## Homo sapiens POGLUT2 Protein O-glucosyltransferase 2 (entries 1 to 202 of 404)

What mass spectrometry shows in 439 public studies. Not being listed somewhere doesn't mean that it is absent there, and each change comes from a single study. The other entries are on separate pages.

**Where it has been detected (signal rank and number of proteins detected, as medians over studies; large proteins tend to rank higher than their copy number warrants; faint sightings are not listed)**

- iPSC-derived podocytes  no. 480 of 3400 (1 study)
- iPSC-derived cardioids  no. 730 of 4600 (1 study)
- Hep3B2.1-7 cells  no. 910 of 6600 (1 study)
- LPS141 cells  no. 1000 of 6600 (1 study)
- osteosarcoma cells  no. 1100 of 7100 (1 study)
- ovarian clear cell carcinoma cells  no. 1000 of 6100 (1 study)
- renal proximal tubular epithelial cells (Homo sapiens with BK polyomavirus)  no. 1300 of 7500 (1 study)
- RCC4 cells  no. 1300 of 6300 (1 study)
- TEX cells  no. 1500 of 6800 (1 study)
- osteoblasts  no. 1500 of 7100 (1 study)
- aortic smooth muscle cells  no. 1400 of 5300 (1 study)
- midbrain organoids  no. 1500 of 6300 (1 study)
- proximal tubular epithelial cells  no. 1500 of 6400 (1 study)
- HLE-B3 cells  no. 1400 of 4600 (1 study)
- 1BR3-hTERT cells  no. 1700 of 7400 (1 study)
- SaOS-2 cells  no. 1700 of 7000 (1 study)
- dermal microvascular endothelial cells  no. 1600 of 6500 (1 study)
- NB1 cells  no. 1800 of 8300 (2 studies, 1100 to 2600)
- kidney tubular epithelial cells  no. 2000 of 9200 (1 study)
- astrocytes (Homo sapiens with Human immunodeficiency virus 1 with Severe acute respiratory syndrome coronavirus 2)  no. 1600 of 5600 (1 study)
- renal proximal tubular epithelial cells  no. 1800 of 7500 (1 study)
- GSC456 glioblastoma stem cells  no. 1800 of 7000 (1 study)
- bone marrow mesenchymal stem cells  no. 1600 of 5500 (2 studies, 1300 to 1900)
- SW1710 cells  no. 1100 of 2500 (1 study)
- astrocytes (Homo sapiens with Severe acute respiratory syndrome coronavirus 2)  no. 1600 of 5600 (1 study)
- HK-2 cells (Homo sapiens with Severe acute respiratory syndrome coronavirus 2)  no. 1400 of 4300 (1 study)
- lentoid bodies  no. 2100 of 8700 (1 study)
- Huh7 cells (Homo sapiens with MERS coronavirus)  no. 1900 of 6900 (1 study)
- KBM-7 cells  no. 2000 of 7500 (1 study)
- iPSC-derived neural cells  no. 2100 of 8300 (1 study)
- HEK293 Flp-In cells  no. 2200 of 8400 (1 study)
- N/TERT-1 keratinocytes  no. 2100 of 6900 (1 study)
- BE(2)-C cells  no. 2200 of 7400 (1 study)
- CHME3 cells  no. 1600 of 3800 (1 study)
- Huh7 cells (Homo sapiens with SARS coronavirus)  no. 2000 of 6500 (1 study)
- valve interstitial cells  no. 2200 of 7600 (1 study)
- embryonic stem cells  no. 2200 of 7200 (5 studies, 1300 to 3000)
- MM.1S cells  no. 2000 of 6100 (6 studies, 1500 to 3500)
- ACHN cells  no. 1500 of 3400 (1 study)
- iPSC-derived retinal pigment epithelium  no. 2200 of 7600 (1 study)
- giant cell tumor of bone cells  no. 2200 of 7000 (1 study)
- Flp-In 293 cells  no. 2300 of 7700 (1 study)
- 1411H cells  no. 1200 of 2100 (1 study)
- SNU-423 cells  no. 2200 of 6600 (1 study)
- glioblastoma stem cells  no. 1600 of 3400 (1 study)
- Flp-In T-REx 293 cells  no. 2500 of 8300 (1 study)
- neural stem cells  no. 2500 of 8400 (2 studies, 2400 to 2700)
- choroid plexus organoids  no. 2200 of 6300 (1 study)
- astrocytes  no. 2000 of 4800 (2 studies, 1400 to 2500)
- DKFZ-BT40 cells  no. 2100 of 5600 (1 study)
- D283 Med cells  no. 2800 of 9600 (1 study)
- LP-1 cells  no. 2600 of 8100 (1 study)
- glioblastoma cells  no. 2400 of 7200 (3 studies, 1700 to 2900)
- 1321N1 cells  no. 3000 of 11000 (1 study)
- mesenchymal stem cells  no. 2300 of 6300 (3 studies, 2100 to 3000)
- cervical squamous cell carcinoma cells  no. 2300 of 6300 (1 study)
- ARPE-19 cells  no. 2400 of 6600 (2 studies, 2000 to 2800)
- retinal pigment epithelium  no. 2500 of 7100 (1 study)
- placenta barrier model  no. 2500 of 7000 (1 study)
- skeletal muscle fibers  no. 1700 of 3200 (1 study)
- neural progenitor cells  no. 2600 of 7500 (2 studies, 2400 to 2900)
- bladder cancer cell lines  no. 2100 of 4900 (1 study)
- MUTZ-3 cells  no. 2000 of 4200 (1 study)
- iPSC-derived endothelial cells  no. 2500 of 6700 (1 study)
- myoblasts  no. 1800 of 3400 (1 study)
- melanoma cells  no. 2700 of 7400 (1 study)
- myoblasts (Homo sapiens with Zika virus)  no. 1800 of 3300 (1 study)
- 92-1 cells  no. 1700 of 2900 (1 study)
- BJ fibroblasts  no. 1600 of 2500 (1 study)
- foreskin fibroblasts  no. 2700 of 7200 (1 study)
- induced pluripotent stem cells  no. 2800 of 7800 (11 studies, middle half 2500 to 3200)
- IGROV1 cells  no. 2300 of 5200 (1 study)
- cytotrophoblast progenitor cells  no. 1700 of 2900 (1 study)
- iPSC-derived astrocytes (Homo sapiens with JC polyomavirus)  no. 2800 of 7600 (1 study)
- blood outgrowth endothelial cells  no. 3000 of 8300 (1 study)
- 293T cells  no. 2800 of 7600 (1 study)
- A375R cells  no. 2500 of 5600 (1 study)
- SH-SY5Y cells  no. 2800 of 7500 (12 studies, middle half 2600 to 3400)
- 293T cells (Homo sapiens with Severe acute respiratory syndrome coronavirus 2)  no. 2900 of 7600 (1 study)
- iPSC-derived cardiac cells  no. 2700 of 6800 (1 study)
- embryoid bodies  no. 2800 of 7200 (1 study)
- HFFF-TERT fibroblasts (Homo sapiens with Human betaherpesvirus 5)  no. 2800 of 7000 (2 studies, 1400 to 4100)
- H9 embryonic stem cells  no. 2200 of 4600 (1 study)
- IMR-90 cells  no. 2900 of 7500 (1 study)
- stem cell-derived cardiomyocyte aggregates  no. 2100 of 4000 (1 study)
- articular chondrocytes  no. 2800 of 7200 (1 study)
- HT-1080 cells  no. 3100 of 8500 (2 studies, 2600 to 3500)
- aortic endothelial cells  no. 3100 of 8600 (1 study)
- kidney organoids  no. 2200 of 4200 (1 study)
- HaCaT cells (Homo sapiens with Human alphaherpesvirus 1)  no. 2500 of 5800 (1 study)
- HAP1 cells  no. 2800 of 7100 (10 studies, middle half 2500 to 3200)
- induced hepatocytes  no. 2600 of 5900 (1 study)
- JJN-3 cells  no. 3200 of 8400 (1 study)
- PC-3 cells  no. 3200 of 8300 (2 studies, 1900 to 4400)
- liver endothelial cells  no. 3200 of 8400 (1 study)
- BT40 cells  no. 2400 of 4600 (1 study)
- Huh7 cells (Homo sapiens with Severe acute respiratory syndrome coronavirus 2)  no. 3000 of 7600 (1 study)
- HUVEC  no. 3000 of 7500 (4 studies, 1800 to 3300)
- Kasumi-1 cells  no. 2500 of 5000 (2 studies, 2100 to 2900)
- CD4+ CAR-T cells  no. 2500 of 5100 (1 study)
- A375 cells  no. 2700 of 6100 (11 studies, middle half 2600 to 3200)
- endothelial colony forming cells  no. 3200 of 8300 (1 study)
- cerebral organoids  no. 2800 of 6500 (4 studies, 2600 to 4700)
- mobilized peripheral blood CD34+ cells  no. 3200 of 8300 (1 study)
- hepatic stellate cells  no. 2800 of 6400 (1 study)
- DAOY cells  no. 3000 of 7000 (1 study)
- Mast97 cells  no. 3300 of 8700 (1 study)
- medulloblastoma  no. 3000 of 7200 (1 study)
- stem cell-derived cerebral organoids  no. 2700 of 5600 (1 study)
- BT-549 cells  no. 3100 of 7200 (2 studies, 2100 to 4100)
- HEK293A cells  no. 2400 of 4400 (1 study)
- OKF6/TERT1 cells  no. 2300 of 4100 (1 study)
- SK-N-BE(2) cells  no. 3000 of 6600 (2 studies, 2700 to 3300)
- DKFZ-BT66 cells  no. 2800 of 5700 (1 study)
- fibroblasts (Homo sapiens with Human betaherpesvirus 5)  no. 3100 of 6900 (1 study)
- T-REx-293 cells  no. 3100 of 7100 (2 studies, 2600 to 3700)
- cardiac endothelial cells  no. 3400 of 8400 (1 study)
- K029A cells  no. 3000 of 6600 (1 study)
- brain organoids (Homo sapiens with Oropouche virus)  no. 2700 of 5200 (1 study)
- dermal fibroblasts  no. 2900 of 5800 (6 studies, 720 to 4200)
- MDA-MB-468 cells  no. 3900 of 11000 (1 study)
- brain microvascular endothelial cells  no. 2700 of 5300 (3 studies, 1300 to 2800)
- brain endothelial cells  no. 3500 of 8500 (1 study)
- neuroblastoma cells  no. 2300 of 3800 (1 study)
- SNU-387 cells  no. 3000 of 6300 (2 studies, 1800 to 4300)
- MEL202 R625G-DEG cells  no. 3400 of 7900 (1 study)
- Hs 578T cells  no. 2800 of 5500 (1 study)
- cartilage chondrocytes  no. 2100 of 3100 (1 study)
- glioma stem cells  no. 3500 of 8500 (2 studies, 2300 to 4800)
- HEK293 cells  no. 3200 of 7000 (31 studies, middle half 2700 to 3600)
- lung endothelial cells  no. 3500 of 8500 (1 study)
- cardiac fibroblasts  no. 2400 of 3900 (1 study)
- skin fibroblasts  no. 2700 of 5000 (4 studies, 2000 to 5800)
- SUM159PT cells  no. 3100 of 6400 (3 studies, 3100 to 4000)
- lymphoma cell lines  no. 3700 of 9100 (1 study)
- neuroepithelial stem cells  no. 2200 of 3200 (1 study)
- fibroblasts  no. 3300 of 7000 (4 studies, 2800 to 4200)
- cancer-associated fibroblasts  no. 3100 of 6400 (1 study)
- A-498 cells  no. 3400 of 7400 (1 study)
- iPSC-derived myoblasts  no. 3000 of 5700 (1 study)
- Ishikawa cells  no. 3200 of 6800 (1 study)
- LGG275 astrocytoma cells  no. 2900 of 5300 (1 study)
- T24 cells  no. 3500 of 7700 (2 studies, 3100 to 3800)
- MRC-5 cells  no. 3000 of 5900 (1 study)
- SK-OV-3 cells  no. 2800 of 4900 (2 studies, 2300 to 3300)
- bone marrow mesenchymal progenitor cells  no. 2300 of 3500 (1 study)
- kidney endothelial cells  no. 3700 of 8500 (1 study)
- Huh7 cells  no. 3400 of 7400 (9 studies, middle half 2600 to 3600)
- liver sinusoidal endothelial cells  no. 3300 of 6800 (1 study)
- SW1990 cells  no. 3400 of 7000 (1 study)
- mesangial cells  no. 3300 of 6800 (1 study)
- SK-MEL-147 cells  no. 3600 of 8000 (1 study)
- HEK293T cells  no. 3500 of 7300 (14 studies, middle half 2800 to 3900)
- MDA-MB-231 cells  no. 2800 of 4900 (4 studies, 1700 to 5300)
- MRC-5 cells (Homo sapiens with Simian adenovirus Y25 with Severe acute respiratory syndrome coronavirus 2)  no. 3100 of 5900 (1 study)
- HMC3 cells  no. 3600 of 8100 (2 studies, 3000 to 4300)
- LM2 cells  no. 3500 of 7400 (1 study)
- pericytes  no. 3300 of 6500 (1 study)
- T cells  no. 2900 of 5300 (2 studies, 2700 to 3200)
- iPSC-derived neuronal cells  no. 3600 of 7600 (1 study)
- induced neurons  no. 3600 of 7600 (3 studies, 2700 to 3700)
- coronary artery smooth muscle cells  no. 2500 of 3800 (1 study)
- MKL-1 cells (Homo sapiens with Merkel cell polyomavirus)  no. 2600 of 3900 (1 study)
- WM239A cells  no. 3500 of 7200 (1 study)
- HL-60 cells  no. 3100 of 5500 (2 studies, 2200 to 3900)
- keratinocytes  no. 2600 of 3800 (1 study)
- urothelial cells (Homo sapiens with BK polyomavirus)  no. 3600 of 7500 (1 study)
- mammary epithelial and breast cancer cell lines  no. 2700 of 4300 (1 study)
- hESC-derived organoids  no. 3500 of 7200 (1 study)
- ME-1 cells  no. 3200 of 5800 (1 study)
- OVSAHO cells  no. 2900 of 5000 (1 study)
- SK-N-SH cells (Homo sapiens with Severe acute respiratory syndrome coronavirus 2)  no. 2800 of 4600 (1 study)
- NT2-D1 cells  no. 2900 of 4800 (1 study)
- KGN cells  no. 2700 of 4100 (1 study)
- meibomian gland carcinoma cells  no. 2600 of 3800 (1 study)
- CD8+ CAR-T cells  no. 3400 of 6400 (1 study)
- iPSC-derived astrocytes  no. 3500 of 6900 (3 studies, 2600 to 4400)
- synovial fibroblasts  no. 3300 of 6000 (1 study)
- umbilical vein endothelial cells  no. 3300 of 5900 (3 studies, 2200 to 4400)
- RKO cells  no. 3700 of 7300 (3 studies, 3200 to 4200)
- A549-ACE2 cells (Homo sapiens with Severe acute respiratory syndrome coronavirus 2)  no. 3400 of 6300 (1 study)
- bone marrow mesenchymal stromal cells  no. 3000 of 4800 (2 studies, 2500 to 3500)
- SW620 cells  no. 3500 of 6800 (3 studies, 2800 to 3600)
- TIG-3 cells  no. 3500 of 6700 (1 study)
- Jurkat cells  no. 3700 of 7500 (5 studies, 3100 to 4600)
- fibroblasts (Homo sapiens with human cytomegalovirus)  no. 3500 of 6600 (1 study)
- OVCAR-8 cells  no. 3500 of 6600 (1 study)
- pericytes (Homo sapiens with Severe acute respiratory syndrome coronavirus 2)  no. 3500 of 6500 (1 study)
- U2OS cells  no. 3700 of 7400 (7 studies, 1000 to 4600)
- HFF cells infected with parasites (Toxoplasma gondii with Homo sapiens)  no. 2800 of 4000 (1 study)
- LUHMES cells  no. 3000 of 4700 (2 studies, 2500 to 3500)
- iPSC-derived dopaminergic neurons  no. 4100 of 8800 (1 study)
- A549-ACE2 cells  no. 3500 of 6300 (1 study)
- PSN1 cells  no. 4100 of 8900 (1 study)
- iPSC-derived neurons  no. 3800 of 7500 (4 studies, 3600 to 4500)
- NCI-H1975 cells  no. 3900 of 7900 (1 study)
- iPSC-derived cardiomyocytes  no. 3500 of 6400 (4 studies, 2900 to 4200)
- cardiac organoids  no. 3600 of 6600 (1 study)
- pancreatic cancer cells  no. 3200 of 5100 (2 studies, 2400 to 3900)
- HFF-1 cells  no. 3700 of 7200 (2 studies, 3300 to 4200)
- RH36 cells  no. 2900 of 4300 (1 study)
- pleura  no. 3300 of 5500 (1 study)